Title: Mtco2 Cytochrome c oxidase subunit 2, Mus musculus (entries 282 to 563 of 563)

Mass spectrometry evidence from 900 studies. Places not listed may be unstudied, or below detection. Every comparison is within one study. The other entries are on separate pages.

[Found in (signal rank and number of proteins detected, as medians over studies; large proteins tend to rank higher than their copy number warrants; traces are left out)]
T-cell blasts	rank 870 of 4100 (1 study)
muscle satellite cells	rank 710 of 2700 (1 study)
cortical GFP-negative cells	rank 870 of 3900 (2 studies, 430 to 1300)
natural killer cells	rank 940 of 4600 (2 studies, 160 to 1700)
cornea	rank 440 of 1000 (2 studies, 390 to 490)
iKras PDAC cells	rank 1000 of 5100 (1 study)
mini-oocytes	rank 1100 of 6000 (1 study)
MH22a cells	rank 1100 of 6300 (1 study)
splenic CD4+ T cells	rank 590 of 1700 (1 study)
trachea	rank 510 of 1300 (1 study)
saliva	rank 750 of 2700 (1 study)
nucleus pulposus	rank 940 of 4300 (1 study)
pre-B cells	rank 810 of 3000 (2 studies, 500 to 1100)
lung tumor-derived cells	rank 640 of 1800 (1 study)
cornea (Mus musculus with Homo sapiens)	rank 430 of 830 (1 study)
KP-1 cells	rank 900 of 3600 (1 study)
hepatoma cells	rank 1400 of 8600 (1 study)
Hoxb8-FL cells	rank 790 of 2600 (1 study)
sublingual gland	rank 990 of 3900 (1 study)
dorsal root ganglion macrophages	rank 700 of 1900 (1 study)
cardiac endothelial cells	rank 760 of 2100 (1 study)
CGR8 cells	rank 1300 of 6000 (1 study)
Pfa1 embryonic fibroblasts	rank 750 of 1900 (1 study)
neural stem cells	rank 1100 of 4000 (3 studies, 430 to 1300)
cortical neurons (Mus musculus with West Nile virus)	rank 1200 of 4800 (1 study)
induced regulatory T cells	rank 1100 of 3800 (1 study)
CT26 cells	rank 850 of 2100 (1 study)
lung neutrophils	rank 1200 of 4000 (2 studies, 1000 to 1300)
spleen T cells	rank 1100 of 3300 (1 study)
middle cerebral artery	rank 630 of 1100 (1 study)
lens	rank 1100 of 3100 (2 studies, 790 to 1400)
forebrain	rank 1400 of 4700 (2 studies, 480 to 2300)
LLC cells	rank 1500 of 5500 (1 study)
reprogrammed hepatocytes	rank 1300 of 3800 (1 study)
activated CD4+ T cells	rank 1400 of 4600 (2 studies, 1400 to 1500)
spinal cord stem cell cultures	rank 1500 of 4900 (1 study)
KPK cells	rank 1300 of 3700 (1 study)
spinal cord neural stem cells	rank 1600 of 5400 (1 study)
alveolar type 2 cells	rank 1300 of 3700 (1 study)
intestinal crypts	rank 1300 of 3800 (2 studies, 27 to 2700)
bone marrow inflammatory monocytes	rank 1800 of 6700 (1 study)
MPC3 cells	rank 1200 of 2500 (1 study)
liver sinusoidal endothelial cells	rank 1900 of 6500 (1 study)
Th2 cells	rank 2000 of 7200 (2 studies, 1700 to 2400)
suprachiasmatic nucleus	rank 950 of 1500 (1 study)
B16 cells	rank 2000 of 5600 (1 study)
embryo head	rank 2300 of 7400 (1 study)
skin fibroblasts	rank 2000 of 5400 (1 study)
abscess interface (Mus musculus with Staphylococcus aureus)	rank 1400 of 2200 (1 study)
astrocytes	rank 2500 of 6800 (2 studies, 83 to 5000)
retinal progenitor cells	rank 2200 of 4700 (1 study)
tendon	rank 2000 of 3600 (1 study)
muscle-tendon junction	rank 2300 of 3400 (1 study)
E0771 cells	rank 3300 of 6000 (1 study)
B16-F10 cells	rank 3900 of 7400 (1 study)
lymph node T cells	rank 3900 of 7000 (1 study)
cancer-associated fibroblasts	rank 3500 of 5500 (1 study)
midbrain	rank 3400 of 5100 (1 study)
pluripotent stem cells	rank 4100 of 7000 (1 study)
cecal microbiota (microbial community with Mus musculus)	rank 4000 of 5900 (1 study)

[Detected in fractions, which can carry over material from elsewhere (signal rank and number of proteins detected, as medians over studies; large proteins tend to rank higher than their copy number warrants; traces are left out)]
striatum synaptosomes, synaptosomes	rank 2 of 2500 (1 study)
C2C12 cells, nucleus	rank 16 of 5800 (1 study)
bone marrow, membranes	rank 27 of 8500 (1 study)
heart, integral membranes	rank 19 of 1100 (1 study)
kidney, mitochondria	rank 23 of 1600 (1 study)
retina, membranes	rank 30 of 2600 (2 studies, 19 to 41)
skeletal muscle, soluble fraction	rank 33 of 3100 (1 study)
testis, extracellular vesicles	rank 15 of 500 (1 study)
small intestinal epithelial cells, membranes	rank 54 of 6400 (1 study)
striatum, synaptic membranes	rank 36 of 2700 (2 studies, 33 to 38)
brain, mitochondria	rank 36 of 2400 (3 studies, 15 to 80)
striatum, synaptic mitochondria	rank 25 of 1000 (1 study)
cortical neuron soma, soma	rank 68 of 5800 (1 study)
frontal cortex, synaptosomes	rank 50 of 3000 (1 study)
brain and spinal cord, myelin	rank 62 of 4400 (1 study)
spinal cord, insoluble fraction	rank 62 of 3800 (1 study)
hippocampus, P2 membrane fraction	rank 54 of 2900 (1 study)
brown adipose tissue, mitochondria	rank 34 of 1100 (6 studies, 26 to 100)
heart, membranes	rank 67 of 3800 (2 studies, 7 to 130)
striatum, synaptosomes	rank 100 of 7800 (1 study)
heart, mitochondria	rank 36 of 890 (14 studies, middle half 12 to 92)
embryonic stem cells, nucleus	rank 100 of 6700 (1 study)
kidney tubular epithelial cells, mitochondria	rank 49 of 1400 (1 study)
liver, membranes	rank 80 of 3500 (1 study)
hepatic stellate cells, membranes	rank 85 of 3900 (1 study)
sciatic nerve, myelin	rank 45 of 1000 (1 study)
prefrontal cortex, synaptic membranes	rank 79 of 3100 (1 study)
retina photoreceptor segments, photoreceptor segments	rank 79 of 3000 (1 study)
kidney, integral membranes	rank 63 of 1700 (1 study)
splenic dendritic cells, intracellular compartment	rank 58 of 1500 (1 study)
skeletal muscle, mitochondria	rank 29 of 340 (3 studies, 17 to 61)
B16-F10 cells, protein aggregates	rank 60 of 1400 (1 study)
brown adipocytes, mitochondria	rank 100 of 3200 (1 study)
hippocampus, synaptosomes	rank 120 of 3900 (6 studies, 36 to 390)
synaptosomes	rank 100 of 3000 (1 study)
spleen, integral membranes	rank 88 of 2200 (1 study)
cerebral cortex, synaptosomes	rank 150 of 6400 (2 studies, 47 to 260)
heart, amyloid fibrils	rank 34 of 310 (1 study)
cerebellum, synaptic membranes	rank 120 of 3000 (1 study)
skeletal muscle, integral membranes	rank 71 of 1100 (1 study)
intestinal organoids, mitochondria	rank 110 of 2700 (1 study)
hippocampus, synaptic membranes	rank 120 of 2900 (1 study)
hippocampus, plaque penumbra 2	rank 48 of 440 (1 study)
skeletal muscle, insoluble fraction	rank 99 of 1800 (1 study)
neocortex, polysomes	rank 100 of 2000 (1 study)
liver, cytoplasm	rank 200 of 6600 (1 study)
cerebral cortex, cytosol	rank 220 of 8200 (1 study)
brain, myelin	rank 60 of 600 (4 studies, 36 to 74)
hippocampus, autophagic vesicles	rank 110 of 1800 (1 study)
mesothelial cells, membranes	rank 190 of 6000 (1 study)
skeletal muscle, myofibrillar fraction	rank 84 of 1100 (1 study)
splenic dendritic cells, plasma membrane	rank 100 of 1400 (1 study)
heart left ventricle, soluble fraction	rank 180 of 3800 (1 study)
hippocampus, plaque penumbra 1	rank 54 of 360 (1 study)
cortical neuron neurites, neurites	rank 200 of 4500 (1 study)
brain, amyloid plaques	rank 75 of 610 (1 study)
gonadal white adipocytes, culture medium	rank 250 of 6900 (1 study)
brain, synaptic vesicles	rank 170 of 3100 (1 study)
liver, mitochondria	rank 120 of 1600 (7 studies, 15 to 300)
GT1-7 cells, mitochondria	rank 180 of 3400 (1 study)
Neuro-2a cells, soluble fraction	rank 120 of 1300 (1 study)
hippocampus, senile plaques	rank 57 of 250 (1 study)
GT1-7 cells, light organelle pellet	rank 210 of 3500 (1 study)
brain, extracellular vesicles	rank 150 of 1700 (4 studies, 49 to 350)
kidney, extracted fraction	rank 180 of 2300 (1 study)
induced regulatory T cells, cell surface	rank 190 of 2400 (1 study)
forebrain, integral membranes	rank 190 of 1900 (1 study)
brain microvessels, microvascular fragments	rank 400 of 9100 (1 study)
striatum, extracellular vesicles	rank 120 of 790 (1 study)
intestine, integral membranes	rank 190 of 1900 (1 study)
embryonic fibroblasts, membranes	rank 290 of 3700 (1 study)
gastrocnemius muscle, soluble fraction	rank 320 of 4300 (1 study)
neocortex, 80S ribosomes	rank 230 of 2200 (1 study)
inferior colliculus, synaptosome-enriched P2 fraction	rank 340 of 4700 (1 study)
cerebellar neurons, axons	rank 170 of 1100 (1 study)
brain, membranes	rank 330 of 3900 (3 studies, 19 to 360)
pancreas, extracellular matrix-enriched fraction	rank 180 of 1200 (1 study)
cerebral cortex, synaptic membranes	rank 190 of 1100 (1 study)
cerebral cortex, synaptoneurosomes	rank 440 of 5500 (2 studies, 47 to 840)
RAW264.7 cells, phagosomes	rank 340 of 2800 (1 study)
cortical neurons, axons	rank 220 of 1100 (1 study)
lung, integral membranes	rank 310 of 2200 (1 study)
urinary bladder, integral membranes	rank 290 of 1800 (1 study)
hippocampus, FACS-sorted mossy fiber synaptosomes	rank 350 of 2400 (1 study)
stem cells, chromatin	rank 470 of 4300 (1 study)
pachytene/diplotene/diakinesis spermatocytes, chromatin	rank 330 of 2000 (1 study)
tail tendon, soluble fraction	rank 380 of 2600 (1 study)
kidney, nuclear extract	rank 680 of 7200 (1 study)
dental epithelium, cytoplasm	rank 230 of 790 (1 study)
lung, insoluble fraction	rank 360 of 2000 (1 study)
striatum, crude synaptosomes	rank 250 of 830 (1 study)
adipocytes, extracellular vesicles	rank 370 of 1800 (1 study)
small intestinal epithelial cells, cytosol	rank 620 of 4900 (1 study)
lung, soluble fraction	rank 410 of 1900 (1 study)
lung, extracellular vesicles	rank 490 of 2600 (1 study)
liver, nuclear extract	rank 810 of 6500 (1 study)
retina outer nuclear layer, outer nuclear layer	rank 560 of 3200 (1 study)
iKras PDAC cells, OOPS organic phase	rank 540 of 2800 (1 study)
pancreas, soluble fraction	rank 690 of 4000 (1 study)
cortical neurons, membranes	rank 530 of 1900 (1 study)
brain, nucleus	rank 670 of 3100 (1 study)
brain, synaptoneurosomes	rank 800 of 4300 (1 study)
brain, pericentric heterochromatin	rank 710 of 2800 (1 study)
heart, decellularized extracellular matrix	rank 710 of 2600 (1 study)
C2C12 cells, cytoplasm	rank 1300 of 6900 (1 study)
T-cell blasts, exosomes	rank 890 of 3100 (1 study)
lung, nuclear extract	rank 1700 of 7400 (1 study)

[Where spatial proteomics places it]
mitochondrion	cortical neurons, liver, E14TG2a cells, RAW264.7 cells

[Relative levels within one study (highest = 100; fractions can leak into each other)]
heart 100, kidney 56, skeletal muscle 47, liver 46, down to spleen 28
kidney 100, brain 73, liver 56
kidney 100, lung 14, spleen 6, thymus 4
BV-2 cells 100, cultured microglia 54, microglia 41
heart 100, skeletal muscle 33, brain 31, stomach 26, down to small intestine 1
dorsal spinal cord 100, dorsal root ganglion 26, paw skin 18, sciatic nerve 16
fractions of 4T1 cells: motile vesicles 100, 2800 g pellet 91, blebbisomes 81, large extracellular vesicles 16, down to small extracellular vesicles 1

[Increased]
angiotensin II infusion vs saline, in aorta segments of adult male Ldlr-/- mice: 1.7-fold (n=48)
quizartinib (24 h) vs untreated, in mouse Ba/F3 cells expressing FLT3-ITD with the insertion in the juxtamembrane domain: 2.2-fold (n=4)
voluntary wheel running vs sedentary, female mice at ZT4, in biceps femoris muscle of young mice: 2.3-fold (n=3)
4 weeks vs 1 week of age, in brain of C57BL/6J mice: 2.5-fold (n=9)
CYLD-deficient vs wild-type, day 3 of reprogramming, in mouse embryonic fibroblasts and early iPSC colonies during reprogramming with Yamanaka factors: 3.1-fold (n=3)
CYLD-deficient vs wild-type, day 4 of reprogramming, in mouse embryonic fibroblasts and early iPSC colonies during reprogramming with Yamanaka factors: 2.2-fold (n=3)
epiblast-like stem cells (72 h) vs 2iL ground state, in mouse E14Tg2a embryonic stem cells: 1.6-fold (n=3)
2iL to serum/LIF for 7 days vs 2iL, in mouse E14Tg2a embryonic stem cells: 1.5-fold (n=3)
XO vs XX wild type, in female 1.8 XX mouse embryonic stem cells: 1.8-fold (n=6)
catalytic-mutant LSD1 (A540E/K662A) rescue vs Lsd1 knockout, in mouse CCE embryonic stem cells: 1.4-fold (n=4)
Ant1 knockout vs wild type, in hearts of C57BL/6J mice: 1.8-fold (n=3)
4 weeks vs 1 week of age, in kidney of C57BL/6J mice: 3.4-fold (n=10)
late 1-cell embryos vs MII oocytes, in late 1-cell embryos of B6D2F1 mice vs metaphase II oocytes of B6D2F1 mice: 1.9-fold (n=2)
NPLC0393 vs no NPLC0393, both with CCl4, in liver of male C57BL/6 mice: 2.1-fold (n=3)
4 weeks vs 1 week of age, in liver of C57BL/6J mice: 1.6-fold (n=10)
lanifibranor (30 mg/kg, 21 days) vs vehicle, in liver of female Lal-/- (lysosomal acid lipase-deficient) mice: 1.9-fold (n=4)
E15.5 vs E14, in neocortex lysate of CD-1 mice: 1.8-fold (n=3)
beta-cell Vps41 knockout vs floxed control, in pancreatic islets of female mice: 1.5-fold (n=3)
24 h 2D culture of primary hepatocytes vs whole liver, in primary hepatocytes isolated from liver of adult male C57BL/6NTac mice and 2D-cultured vs liver of adult male C57BL/6NTac mice: 7.7-fold (n=8)
cold (5 °C) vs thermoneutral (30 °C), 3 weeks, in subcutaneous white adipose tissue of male C57BL/6J mice: 4.2-fold (n=5)
corneal abrasion (18 h) vs basal, in Pax6+/- mutant mice, in tears of adult male mice: 1.8-fold (n=5)
5% protein vs 20% protein diet, both high-carbohydrate, wild type, in white adipose tissue of mice: 2.7-fold (n=4)

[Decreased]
activated vs naive, in primary B cells from mouse lymph nodes: 1.6-fold (n=3)
blastocyst vs full-grown oocyte, in blastocysts from C57BL/6J female x PWK/PhJ male mice, cultured in vitro from 8-cell embryos vs full-grown oocytes of C57BL/6J female mice: 1.5-fold (n=2)
PGN4.9 nanoadjuvant vs no nanoadjuvant, in IL-4-polarised macrophages, in bone marrow-derived macrophages from C57BL/6 mice differentiated in culture with M-CSF: 2-fold (n=3)
amyloid plaques of APPPS1-21 mice vs regions of non-transgenic littermates, in laser-microdissected brain tissue regions of mice: 1.5-fold (n=6)
germline Ucp1 knockout vs wild type, in brown adipose tissue of adult mice: 2.3-fold (n=8)
high-fat diet vs normal chow diet, in interscapular brown adipose tissue of mice: 1.4-fold (n=4)
CD3/CD28 stimulation for 48 h vs not stimulated, Foxk1 knockout, in CD8+ T cells from wild-type mice: 2-fold (n=4)
wild-type C. rodentium-attached cells (6 dpi) vs uninfected, in EpCAM+ colonic epithelial cells sorted from distal colon of C57BL/6 mice: 1.5-fold (n=3)
CRM12 C. rodentium-attached cells (6 dpi) vs uninfected, in EpCAM+ colonic epithelial cells sorted from distal colon of C57BL/6 mice: 1.4-fold (n=3)
Usp30 knockout vs wild type, IL-2 maintained, in in vitro activated cytotoxic T lymphocytes from mouse, maintained in IL-2: 6.8-fold (n=4)
Usp30 knockout vs wild type, both restimulated with anti-CD3 for 4.5 h, in in vitro activated cytotoxic T lymphocytes from mouse, maintained in IL-2: 6.3-fold (n=4)
Usp30 knockout vs wild type, both restimulated with anti-CD3 for 4.5 h plus cycloheximide, in in vitro activated cytotoxic T lymphocytes from mouse, maintained in IL-2: 5.9-fold (n=4)
day 3 vs day 0 of reprogramming, wild-type, in mouse embryonic fibroblasts and early iPSC colonies during reprogramming with Yamanaka factors: 2.9-fold (n=3)
1.5 mM IMT (48 h) vs untreated control, in mouse embryonic fibroblasts: 3-fold (n=4)
72 h of epiblast-like cell induction vs untreated, in mouse embryonic stem cells (E14TG2a) differentiated towards epiblast-like cells: 2.3-fold (n=4)
CHIR99021 only (PD0325901 withdrawn) for 3 days vs 2iL, in mouse E14Tg2a embryonic stem cells: 2-fold (n=3)
PD0325901 only (CHIR99021 withdrawn) for 3 days vs 2iL, in mouse E14Tg2a embryonic stem cells: 1.9-fold (n=3)
RAPIDASH eluate vs sucrose cushion pellet, in ribosome-associated proteins enriched by RAPIDASH from mouse E14 embryonic stem cells vs ribosome-containing sucrose cushion pellet from mouse E14 embryonic stem cells: 1.9-fold (n=3)
epiblast-like cells (48 h differentiation) vs naive embryonic stem cells, both wild type, in epiblast-like cells differentiated for 48 h from mouse J1 embryonic stem cells vs naive mouse J1 embryonic stem cells cultured in 2i/LIF: 1.8-fold (n=3)
muscle-specific Taz knockout vs wild type, both on high-fat control diet, in gastrocnemius muscle of adult male mice: 1.6-fold (n=5)
COX10 knockout vs wild type, in gastrocnemius muscle of adult male mice: 14-fold (n=3)
Ssbp1 knockout vs control, in ultrapure mitochondria isolated from hearts of 17-week-old mice: 4.4-fold (n=5)
heterozygous Chchd10 mutant knock-in vs wild type, in heart tissue of mice: 3.2-fold (n=4)
cardiac-specific Cox10 knockout vs wild type, in heart of young mice: 5.4-fold (n=5)
Polrmt knockout vs control, in Percoll-purified mitochondria from hearts of mice: 3.2-fold (n=9)
Tfam knockout vs control, in Percoll-purified mitochondria from hearts of mice: 6.2-fold (n=2)
Mterf4 knockout vs control, in Percoll-purified mitochondria from hearts of mice: 11-fold (n=4)
Lrpprc knockout vs control, in Percoll-purified mitochondria from hearts of mice: 15-fold (n=3); this study has 2 more such comparisons
Rbm20 P635L knock-in vs wild type, in NP-40 soluble fraction of left ventricles of 14-17 week old mice: 1.7-fold (n=6)
Rbm20 R636Q knock-in vs wild type, in NP-40 soluble fraction of left ventricles of 14-17 week old mice: 1.9-fold (n=6)
cardiomyocyte Rhot1/2 knockout vs control, at 4 weeks of age, in left ventricular heart tissue of mice with cardiomyocyte-selective Rhot1/2 deletion or controls: 1.3-fold (n=6)
wild-type Citrobacter rodentium infection vs uninfected, in intestinal epithelial cells isolated from the colon of mice: 1.4-fold (n=2)
unilateral ureteral obstruction vs sham operation, in kidney of adult mice: 3.3-fold (n=5)
high-fat diet, L-NAME and chronic hypoxia vs standard chow diet, in left ventricle of adult mice: 1.5-fold (n=5)
DEN-induced tumor vs nontumor tissue of DEN-treated mice, in mitochondria isolated from liver of adult C3H/HeJ mice: 1.8-fold (n=9)
MC38 liver metastases vs intact liver, in decellularized and ECM-enriched liver of C57BL/6 mice: 1.8-fold (n=4)
CCl4 vs olive oil control, in liver of male C57BL/6 mice: 1.4-fold (n=3)
NRF1 knockout vs control, in liver of adult C57BL/6 mice: 2.2-fold (n=12)
IMT vs vehicle, both on a chow diet, in liver tissue of adult male C57BL/6N mice on a chow diet: 5.2-fold (n=3)
IMT vs vehicle, both on a high-fat diet, in liver tissue of adult male C57BL/6N mice on a high-fat diet: 4.8-fold (n=3)
IMT vs vehicle, both on a chow diet, in ultrapure mitochondria isolated from liver of adult male C57BL/6N mice on a chow diet: 5.3-fold (n=3)
IMT vs vehicle, both on a high-fat diet, in ultrapure mitochondria isolated from liver of adult male C57BL/6N mice on a high-fat diet: 5.9-fold (n=3)
advanced NASH (fibrotic) vs normal, in liver of mice: 1.5-fold (n=8)
high-fat diet with ethanol in drinking water vs untreated, in peptidisc membrane protein library from liver of mice: 1.9-fold (n=3)
liver-specific Lonp1 knockout vs wild type, in liver of mice: 2.1-fold (n=3)
hepatocyte-specific Atg7 knockout vs control, in cytoplasmic fraction of livers from 3-month-old C57BL/6 mice: 1.5-fold
lean-mouse adipocyte EVs (ultracentrifugation) vs vehicle, in SILAC heavy-labelled mouse MIN6 insulinoma cells: 1.5-fold (n=4)
obese-mouse adipocyte EVs (ultracentrifugation) vs vehicle, in SILAC heavy-labelled mouse MIN6 insulinoma cells: 1.7-fold (n=4)
E17 vs E15.5, in polysome fraction from neocortex of CD-1 mice: 1.6-fold (n=3)
valinomycin with oleic acid vs valinomycin alone, in mouse NIH-3T3 fibroblasts: quantified only in Valinomycin (n=3)
Mfn2 knockout vs control, at 8 weeks, in YFP-high sorted Purkinje neurons of mice: 2.2-fold (n=3)
AdipoR1 knockout vs wild type, in neural retina of mice: 1.5-fold (n=6)
Pkp2 conditional knockout vs control, in right ventricle of mice: 2.2-fold (n=5)
chronic hypoxia vs standard chow diet (normoxia), in right ventricle of adult mice: 1.7-fold (n=4)
round spermatids vs late diplotene spermatocytes, in sorted male germ cells from mouse testis: 1.5-fold (n=3)
CAG-TFAM overexpression vs control, in skeletal muscle of C57BL/6N mice: 10-fold (n=4)
PolgA mtDNA mutator vs wild type, both sedentary, in striatum of 30-week-old male mice: 1.4-fold (n=4)

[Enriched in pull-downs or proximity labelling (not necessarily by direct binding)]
Myc-BirA*-TRIM9 deltaRING pull-down vs Myc-BirA* alone, in streptavidin pull-downs of biotinylated proteins from cultured mouse embryonic cortical neurons: 3.5-fold (n=2)
Myc-BirA*-TRIM67 deltaRING pull-down vs Myc-BirA* alone, in streptavidin pull-downs of biotinylated proteins from cultured mouse embryonic cortical neurons: 2.4-fold (n=2)
EU-labelled vs no-EU control, 2 h of NANOG degradation, in EU-RNA click-chemistry pull-downs from mouse embryonic stem cells: quantified only in EU 2 h (n=3)
HNF1B pull-down vs IgG control, in chromatin immunoprecipitates from formaldehyde-crosslinked kidney of C57BL/6N mice: quantified only in HNF1B (n=4)
SSBP1 antibody vs PABPC1 antibody, in antibody-guided proximity-labeling pull-downs from mouse RAW264.7 macrophage cells: 2.8-fold (n=3)
B2 SINE 5' fragment RNA pull-down vs biotin-only pull-down, in sciatic nerve axoplasm of mice, pulled down with biotinylated RNA: 3.1-fold (n=3)
B2 SINE 3' fragment RNA pull-down vs biotin-only pull-down, in sciatic nerve axoplasm of mice, pulled down with biotinylated RNA: 2.8-fold (n=3)

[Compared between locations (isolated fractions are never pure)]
MoVes vs small EVs, in extracellular vesicles from mouse 4T1 breast cancer cells: 180-fold higher (n=3)
MoVes vs large EVs, in extracellular vesicles from mouse 4T1 breast cancer cells: 5.1-fold higher (n=3)
MDVs vs parental mitochondria, PINK1 knockout, in Mus musculus brain: 12-fold lower (n=3)
dorsal spinal cord vs dorsal root ganglia, in Mus musculus: 3.9-fold higher (n=6)
heart vs brown adipose tissue, in Mus musculus mitochondria: 4.3-fold higher (n=5)
heart vs skeletal muscle, in Mus musculus: 2.1-fold higher (n=4)
kidney vs brain, in Mus musculus: 1.4-fold higher (n=2)
kidney vs brain, in Mus musculus: 1.6-fold higher (n=2)
kidney vs liver, ZT7, in Mus musculus nuclear extract: 3.3-fold higher (n=3)
liver vs heart, in Mus musculus mitochondria: 4.2-fold lower (n=5)
lung vs kidney, in Mus musculus: 7.8-fold lower (n=3)
lung vs liver, in Mus musculus membranes: 2.9-fold lower (n=3)
lung vs liver, ZT10, in Mus musculus nuclear extract: 4.4-fold lower (n=3)
sorted mast cells vs total peritoneal exudate cells, in Mus musculus: 1.9-fold lower (n=6)
outer nuclear layer vs photoreceptor segments, in control mice, in Mus musculus: 9.5-fold lower (n=6)
right atrium vs right ventricle, in heart tissue of mice: 1.8-fold lower (n=3)
epithelial cell-enriched fraction vs whole jejunum tissue, in Mus musculus: 1.8-fold higher (n=9)
TIS vs parental cell lysate, in Mus musculus T-cell blasts: 13-fold lower (n=3)
exosomes vs parental cell lysate, in Mus musculus T-cell blasts: 9.7-fold lower (n=3)
tendon vs central muscle, in soleus muscle of mice, dissected into parts: 2.5-fold higher (n=4)
thymus vs spleen, in Mus musculus: 1.8-fold lower (n=3)